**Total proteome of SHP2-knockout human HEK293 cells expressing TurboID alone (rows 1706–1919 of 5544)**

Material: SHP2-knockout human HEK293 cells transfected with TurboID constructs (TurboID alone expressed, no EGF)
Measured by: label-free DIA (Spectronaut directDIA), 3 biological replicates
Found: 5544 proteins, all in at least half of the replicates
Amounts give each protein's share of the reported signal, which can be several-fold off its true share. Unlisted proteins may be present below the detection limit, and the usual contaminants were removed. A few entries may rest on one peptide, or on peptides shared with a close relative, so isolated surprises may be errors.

1706. AKAP12, A-kinase anchor protein 12: 0.013%
1707. GOLGB1, Golgin subfamily B member 1: 0.013%
1708. KPNA6, Importin subunit alpha-7: 0.013%
1709. PPAT, Amidophosphoribosyltransferase: 0.013%
1710. ATAD1, Outer mitochondrial transmembrane helix translocase: 0.013%
1711. AP3S1, AP-3 complex subunit sigma-1: 0.013%
1712. PDCD10, Programmed cell death protein 10: 0.013%
1713. DNAJC10, DnaJ homolog subfamily C member 10: 0.013%
1714. COX7A2L, Cytochrome c oxidase subunit 7A2-like, mitochondrial: 0.013%
1715. SPART, Spartin: 0.013%
1716. JPT2, Jupiter microtubule associated homolog 2: 0.013%
1717. PCM1, Pericentriolar material 1 protein: 0.013%
1718. UBR4, E3 ubiquitin-protein ligase UBR4: 0.013%
1719. MRPL32, Large ribosomal subunit protein bL32m: 0.012%
1720. NDUFS6, NADH dehydrogenase [ubiquinone] iron-sulfur protein 6, mitochondrial: 0.012%
1721. DDI2, Protein DDI1 homolog 2: 0.012%
1722. DHFR, Dihydrofolate reductase: 0.012%
1723. LRP1, Prolow-density lipoprotein receptor-related protein 1: 0.012%
1724. PBK, Lymphokine-activated killer T-cell-originated protein kinase: 0.012%
1725. EXOSC9, Exosome complex component RRP45: 0.012%
1726. SLK, STE20-like serine/threonine-protein kinase: 0.012%
1727. SNX1, Sorting nexin-1: 0.012%
1728. CTNNB1, Catenin beta-1: 0.012%
1729. AP2A2, AP-2 complex subunit alpha-2: 0.012%
1730. GLA, Alpha-galactosidase A: 0.012%
1731. MYDGF, Myeloid-derived growth factor: 0.012%
1732. SCFD1, Sec1 family domain-containing protein 1: 0.012%
1733. CSTF2, Cleavage stimulation factor subunit 2: 0.012%
1734. SNX6, Sorting nexin-6: 0.012%
1735. ARL3, ADP-ribosylation factor-like protein 3: 0.012%
1736. CMC1, COX assembly mitochondrial protein homolog: 0.012%
1737. ARPP19, cAMP-regulated phosphoprotein 19: 0.012%
1738. OSTC, Oligosaccharyltransferase complex subunit OSTC: 0.012%
1739. MRPL2, Large ribosomal subunit protein uL2m: 0.012%
1740. ATP6V0D1, V-type proton ATPase subunit d 1: 0.012%
1741. BYSL, Bystin: 0.012%
1742. KDM1A, Lysine-specific histone demethylase 1A: 0.012%
1743. NUFIP2, FMR1-interacting protein NUFIP2: 0.012%
1744. NKRF, NF-kappa-B-repressing factor: 0.012%
1745. MAZ, Myc-associated zinc finger protein: 0.012%
1746. STAG2, Cohesin subunit SA-2: 0.012%
1747. TIA1, Cytotoxic granule associated RNA binding protein TIA1: 0.012%
1748. KLC3, Kinesin light chain 3: 0.012%
1749. SLC25A22, Mitochondrial glutamate carrier 1: 0.012%
1750. ASNS, Asparagine synthetase [glutamine-hydrolyzing]: 0.012%
1751. MRPL44, Large ribosomal subunit protein mL44: 0.012%
1752. TMEM14C, Transmembrane protein 14C: 0.012%
1753. PPP1R10, Serine/threonine-protein phosphatase 1 regulatory subunit 10: 0.012%
1754. TSPO, Translocator protein: 0.012%
1755. CLINT1, Clathrin interactor 1: 0.012%
1756. LEMD3, Inner nuclear membrane protein Man1: 0.012%
1757. GCN1, Stalled ribosome sensor GCN1: 0.012%
1758. STON2, Stonin-2: 0.012%
1759. SACM1L, Phosphatidylinositol-3-phosphatase SAC1: 0.012%
1760. CLN6, Ceroid-lipofuscinosis neuronal protein 6: 0.012%
1761. DNAJA3, DnaJ homolog subfamily A member 3, mitochondrial: 0.012%
1762. GCDH, Glutaryl-CoA dehydrogenase, mitochondrial: 0.012%
1763. DDAH2, Putative hydrolase DDAH2: 0.012%
1764. GLDC, Glycine dehydrogenase (decarboxylating), mitochondrial: 0.012%
1765. CARS1, Cysteine--tRNA ligase, cytoplasmic: 0.012%
1766. VAMP3, Vesicle-associated membrane protein 3: 0.012%
1767. USP10, Ubiquitin carboxyl-terminal hydrolase 10: 0.012%
1768. MGMT, Methylated-DNA--protein-cysteine methyltransferase: 0.012%
1769. VPS4B, Vacuolar protein sorting-associated protein 4B: 0.012%
1770. ACACA, Acetyl-CoA carboxylase 1: 0.012%
1771. AP1G1, AP-1 complex subunit gamma-1: 0.012%
1772. BOLA3, BolA-like protein 3: 0.012%
1773. NFXL1, NF-X1-type zinc finger protein NFXL1: 0.012%
1774. WAPL, Wings apart-like protein homolog: 0.012%
1775. PMVK, Phosphomevalonate kinase: 0.012%
1776. MRPS5, Small ribosomal subunit protein uS5m: 0.012%
1777. DHRS7B, Dehydrogenase/reductase SDR family member 7B: 0.012%
1778. LGALS3, Galectin-3: 0.012%
1779. BRD2, Bromodomain-containing protein 2: 0.012%
1780. POLR2C, DNA-directed RNA polymerase II subunit RPB3: 0.012%
1781. KLC2, Kinesin light chain 2: 0.012%
1782. SMARCB1, SWI/SNF-related matrix-associated actin-dependent regulator of chromatin subfamily B member 1: 0.012%
1783. PREP, Prolyl endopeptidase: 0.012%
1784. TMX2, Thioredoxin-related transmembrane protein 2: 0.012%
1785. JUP, Junction plakoglobin: 0.012%
1786. MRPL39, Large ribosomal subunit protein mL39: 0.012%
1787. HGS, Hepatocyte growth factor-regulated tyrosine kinase substrate: 0.012%
1788. P4HA1, Prolyl 4-hydroxylase subunit alpha-1: 0.012%
1789. TRIP6, Thyroid receptor-interacting protein 6: 0.012%
1790. RAB35, Ras-related protein Rab-35: 0.012%
1791. NXF1, Nuclear RNA export factor 1: 0.012%
1792. NDUFB5, NADH dehydrogenase [ubiquinone] 1 beta subcomplex subunit 5, mitochondrial: 0.012%
1793. TMX3, Protein disulfide-isomerase TMX3: 0.012%
1794. CYFIP1, Cytoplasmic FMR1-interacting protein 1: 0.012%
1795. MRPS9, Small ribosomal subunit protein uS9m: 0.012%
1796. PLCG1, 1-phosphatidylinositol 4,5-bisphosphate phosphodiesterase gamma-1: 0.012%
1797. EMC7, Endoplasmic reticulum membrane protein complex subunit 7: 0.012%
1798. EIF2B1, Translation initiation factor eIF2B subunit alpha: 0.011%
1799. SLC30A7, Zinc transporter 7: 0.011%
1800. TK1, Thymidine kinase, cytosolic: 0.011%
1801. ATP13A1, Endoplasmic reticulum transmembrane helix translocase: 0.011%
1802. ATP5J2-PTCD1, ATP5J2-PTCD1 readthrough: 0.011%
1803. ZRANB2, Zinc finger Ran-binding domain-containing protein 2: 0.011%
1804. SCML2, Sex comb on midleg-like protein 2: 0.011%
1805. GAR1, H/ACA ribonucleoprotein complex subunit 1: 0.011%
1806. FLYWCH2, FLYWCH family member 2: 0.011%
1807. EIF2A, Eukaryotic translation initiation factor 2A: 0.011%
1808. RALA, Ras-related protein Ral-A: 0.011%
1809. TEX10, Testis-expressed protein 10: 0.011%
1810. IST1, IST1 homolog: 0.011%
1811. CDK5, Cyclin-dependent kinase 5: 0.011%
1812. LAMTOR3, Ragulator complex protein LAMTOR3: 0.011%
1813. ATAD3B, ATPase family AAA domain-containing protein 3B: 0.011%
1814. BCAS2, Pre-mRNA-splicing factor SPF27: 0.011%
1815. RNF2, E3 ubiquitin-protein ligase RING2: 0.011%
1816. LIG1, DNA ligase 1: 0.011%
1817. SEC16A, Protein transport protein Sec16A: 0.011%
1818. GEMIN5, Gem-associated protein 5: 0.011%
1819. MRPL47, Large ribosomal subunit protein uL29m: 0.011%
1820. CDK5RAP3, CDK5 regulatory subunit-associated protein 3: 0.011%
1821. NTMT1, N-terminal Xaa-Pro-Lys N-methyltransferase 1: 0.011%
1822. GTF3C2, General transcription factor 3C polypeptide 2: 0.011%
1823. DNM1L, Dynamin-1-like protein: 0.011%
1824. ABCF2, ATP-binding cassette sub-family F member 2: 0.011%
1825. NARS2, Asparaginyl-tRNA synthetase: 0.011%
1826. DHCR7, 7-dehydrocholesterol reductase: 0.011%
1827. NDUFA2, NADH dehydrogenase [ubiquinone] 1 alpha subcomplex subunit 2: 0.011%
1828. SUMF2, Inactive C-alpha-formylglycine-generating enzyme 2: 0.011%
1829. TMEM209, Transmembrane protein 209: 0.011%
1830. NELFB, Negative elongation factor B: 0.011%
1831. SIRT5, NAD-dependent protein deacylase sirtuin-5, mitochondrial: 0.011%
1832. MT-ND5, NADH-ubiquinone oxidoreductase chain 5: 0.011%
1833. JAGN1, Protein jagunal homolog 1: 0.011%
1834. COQ5, 2-methoxy-6-polyprenyl-1,4-benzoquinol methylase, mitochondrial: 0.011%
1835. FARSB, Phenylalanine--tRNA ligase beta subunit: 0.011%
1836. SPRYD4, SPRY domain-containing protein 4: 0.011%
1837. TBCE, Tubulin-specific chaperone E: 0.011%
1838. DIDO1, Death-inducer obliterator 1: 0.011%
1839. PPFIA1, Liprin-alpha-1: 0.011%
1840. PON2, \Paraoxonase 2, isoform CRA_a\: 0.011%
1841. NUP214, Nuclear pore complex protein Nup214: 0.011%
1842. RFC1, Replication factor C subunit 1: 0.011%
1843. MCCC1, Methylcrotonoyl-CoA carboxylase subunit alpha, mitochondrial: 0.011%
1844. MAN2B1, Lysosomal alpha-mannosidase: 0.011%
1845. STAT3, Signal transducer and activator of transcription 3: 0.011%
1846. WDR36, WD repeat-containing protein 36: 0.011%
1847. IWS1, Protein IWS1 homolog: 0.011%
1848. GBA1, Lysosomal acid glucosylceramidase: 0.011%
1849. AKAP8L, A-kinase anchor protein 8-like: 0.011%
1850. NFS1, Cysteine desulfurase: 0.011%
1851. STIM1, Stromal interaction molecule 1: 0.011%
1852. SRPRA, Signal recognition particle receptor subunit alpha: 0.011%
1853. UFM1, Ubiquitin-fold modifier 1: 0.011%
1854. STUB1, E3 ubiquitin-protein ligase CHIP: 0.011%
1855. NOLC1, Nucleolar and coiled-body phosphoprotein 1: 0.011%
1856. HELLS, Lymphoid-specific helicase: 0.011%
1857. UGP2, UTP--glucose-1-phosphate uridylyltransferase: 0.011%
1858. SNAPIN, SNARE-associated protein Snapin: 0.011%
1859. ASCC3, Activating signal cointegrator 1 complex subunit 3: 0.011%
1860. ACAD9, Complex I assembly factor ACAD9, mitochondrial: 0.011%
1861. SMNDC1, Survival of motor neuron-related-splicing factor 30: 0.011%
1862. MRPL48, Large ribosomal subunit protein mL48: 0.011%
1863. DHX16, Pre-mRNA-splicing factor ATP-dependent RNA helicase DHX16: 0.011%
1864. PKN2, Serine/threonine-protein kinase N2: 0.011%
1865. CLGN, Calmegin: 0.011%
1866. LIG3, DNA ligase 3: 0.011%
1867. SART3, Spliceosome associated factor 3, U4/U6 recycling protein: 0.011%
1868. NDRG3, Protein NDRG3: 0.011%
1869. RRP1, Ribosomal RNA processing protein 1 homolog A: 0.011%
1870. DERL2, Derlin-2: 0.011%
1871. LACTB2, Endoribonuclease LACTB2: 0.011%
1872. MRPL14, Large ribosomal subunit protein uL14m: 0.011%
1873. AAAS, Aladin: 0.011%
1874. MAP4K4, Mitogen-activated protein kinase kinase kinase kinase 4: 0.011%
1875. SAP18, Histone deacetylase complex subunit SAP18: 0.011%
1876. ME1, NADP-dependent malic enzyme: 0.011%
1877. MRPL18, Large ribosomal subunit protein uL18m: 0.011%
1878. REXO4, RNA exonuclease 4: 0.011%
1879. MPI, Mannose-6-phosphate isomerase: 0.011%
1880. EIF5, Eukaryotic translation initiation factor 5: 0.011%
1881. DNAJC11, DnaJ homolog subfamily C member 11: 0.011%
1882. MRPL20, Large ribosomal subunit protein bL20m: 0.011%
1883. SNW1, SNW domain-containing protein 1: 0.011%
1884. TMX4, Thioredoxin-related transmembrane protein 4: 0.011%
1885. CAV1, Caveolin: 0.011%
1886. UBE2O, (E3-independent) E2 ubiquitin-conjugating enzyme: 0.011%
1887. EIF3K, Eukaryotic translation initiation factor 3 subunit K: 0.011%
1888. BCS1L, Mitochondrial chaperone BCS1: 0.011%
1889. SEC61G, Protein transport protein Sec61 subunit gamma: 0.01%
1890. SNRPF, Small nuclear ribonucleoprotein F: 0.01%
1891. NDC1, Nucleoporin NDC1: 0.01%
1892. DERL1, Derlin-1: 0.01%
1893. MFN2, Mitofusin-2: 0.01%
1894. TRMT112, Multifunctional methyltransferase subunit TRM112-like protein: 0.01%
1895. DCAKD, Dephospho-CoA kinase domain-containing protein: 0.01%
1896. CD2AP, CD2-associated protein: 0.01%
1897. MRPL58, Large ribosomal subunit protein mL62: 0.01%
1898. GTF2F2, General transcription factor IIF subunit 2: 0.01%
1899. GRIPAP1, GRIP1-associated protein 1: 0.01%
1900. PPIL4, Peptidyl-prolyl cis-trans isomerase-like 4: 0.01%
1901. EEA1, Early endosome antigen 1: 0.01%
1902. CIAPIN1, Anamorsin: 0.01%
1903. ERMP1, Endoplasmic reticulum metallopeptidase 1: 0.01%
1904. PRKAA1, 5'-AMP-activated protein kinase catalytic subunit alpha-1: 0.01%
1905. POLA2, DNA polymerase alpha subunit B: 0.01%
1906. EIF4G3, Eukaryotic translation initiation factor 4 gamma 3: 0.01%
1907. RDH11, Retinol dehydrogenase 11: 0.01%
1908. GYS1, Glycogen [starch] synthase, muscle: 0.01%
1909. HNRNPUL2, Heterogeneous nuclear ribonucleoprotein U-like protein 2: 0.01%
1910. ADISSP, Adipose-secreted signaling protein: 0.01%
1911. USP9Y, Ubiquitin carboxyl-terminal hydrolase 9Y: 0.01%
1912. NELFE, Negative elongation factor E: 0.01%
1913. TRAPPC8, Trafficking protein particle complex subunit 8: 0.01%
1914. UBE2Z, Ubiquitin-conjugating enzyme E2 Z: 0.01%
1915. TNPO2, Transportin-2: 0.01%
1916. ERGIC1, Endoplasmic reticulum-Golgi intermediate compartment protein 1: 0.01%
1917. MRPS14, Small ribosomal subunit protein uS14m: 0.01%
1918. SIN3A, Paired amphipathic helix protein Sin3a: 0.01%
1919. CYB5B, Cytochrome b5 type B: 0.01%